A0A4X1VNU4 (Myosin motor domain-containing protein) in Sus scrofa

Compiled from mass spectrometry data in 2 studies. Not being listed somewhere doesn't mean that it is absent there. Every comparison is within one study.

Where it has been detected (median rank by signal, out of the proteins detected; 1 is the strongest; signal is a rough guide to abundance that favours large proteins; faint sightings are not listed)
artery	rank 25 of 2100 (1 study)

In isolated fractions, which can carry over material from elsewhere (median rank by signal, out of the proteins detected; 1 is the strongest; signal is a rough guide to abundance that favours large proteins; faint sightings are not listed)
artery, decellularized extracellular matrix	rank 82 of 2400 (1 study)
stomach, extracellular matrix	rank 140 of 560 (1 study)